# Proteins cross-linked to a photoactivatable sphingolipid probe in human A549 cells

Human A549 cells engineered to lack sphingosine-1-phosphate lyase (SGPL1) were fed a sphingosine analogue that carries a photoactivatable group and a clickable group. The cells metabolize it into sphingolipids such as ceramide. UV light cross-linked the lipids to nearby proteins; the lipids were then attached to biotin by click chemistry and the complexes captured on protease-resistant streptavidin beads. Cells not exposed to UV served as the control, and the samples come from the early (1-hour) time point.

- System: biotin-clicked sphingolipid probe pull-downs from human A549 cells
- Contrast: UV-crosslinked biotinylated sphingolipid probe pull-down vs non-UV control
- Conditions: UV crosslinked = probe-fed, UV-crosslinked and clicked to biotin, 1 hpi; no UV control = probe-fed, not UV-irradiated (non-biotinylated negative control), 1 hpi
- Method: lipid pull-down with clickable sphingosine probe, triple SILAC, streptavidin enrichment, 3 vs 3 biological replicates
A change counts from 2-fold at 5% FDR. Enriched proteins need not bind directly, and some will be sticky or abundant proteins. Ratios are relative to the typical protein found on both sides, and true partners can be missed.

Of 101 proteins compared, 2 were enriched.

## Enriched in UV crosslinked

| gene | description | fold change | consistent replicates |
| --- | --- | --- | --- |
| SLC7A5 | Large neutral amino acids transporter small subunit 1 | 12× | 3/3 |
| BSG | Basigin | 3.9× | 3/3 |

The two enriched proteins, the amino acid transporter SLC7A5 (LAT1) and basigin, are both plasma membrane proteins that associate with the CD98 heavy chain (SLC3A2). Photo-cross-linking reports proteins in close proximity to the labelled sphingolipids and does not by itself establish direct, specific lipid binding.